Title: I79_005223, CDGSH iron-sulfur domain-containing protein 2 in Cricetulus griseus

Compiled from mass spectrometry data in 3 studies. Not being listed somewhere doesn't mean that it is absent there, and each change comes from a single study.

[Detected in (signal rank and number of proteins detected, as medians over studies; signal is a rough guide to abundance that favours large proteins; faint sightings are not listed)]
- CHO-K1GS cells	no. 1400 of 4700 (1 study)
- CHO-K1 cells	no. 1900 of 5000 (2 studies, 1200 to 2600)

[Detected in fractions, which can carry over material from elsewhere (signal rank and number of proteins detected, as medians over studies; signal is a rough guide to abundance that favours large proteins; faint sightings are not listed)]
- CHO cells, subcellular fractions pooled	no. 1300 of 4600 (1 study)

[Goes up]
- stationary phase (168 h) vs exponential growth phase (96 h), in non-antibody-producing CHO-K1GS cells grown in shake-flask culture: 1.5× (n=4)